myl7 – Myosin light chain 2 Mlc2a in Danio rerio [Q801M3]

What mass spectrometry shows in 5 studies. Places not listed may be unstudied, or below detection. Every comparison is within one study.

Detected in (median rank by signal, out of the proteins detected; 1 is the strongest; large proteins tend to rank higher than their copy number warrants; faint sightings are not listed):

• ventricle — #9 of 5000 (1 study)
• atrium — #12 of 5300 (1 study)
• heart atrium — #9 of 830 (1 study)
• heart ventricle — #9 of 440 (1 study)
• heart — #15 of 1200 (1 study)
• liver — #190 of 700 (1 study)

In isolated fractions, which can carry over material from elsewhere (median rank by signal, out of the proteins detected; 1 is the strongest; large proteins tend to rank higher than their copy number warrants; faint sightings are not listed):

• heart ventricle, half-decellularized extracellular matrix — #19 of 370 (1 study)
• heart ventricle, decellularized extracellular matrix — #27 of 360 (1 study)

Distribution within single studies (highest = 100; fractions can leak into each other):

• fractions of heart ventricle: whole 100, half-decellularized extracellular matrix 37, decellularized extracellular matrix 31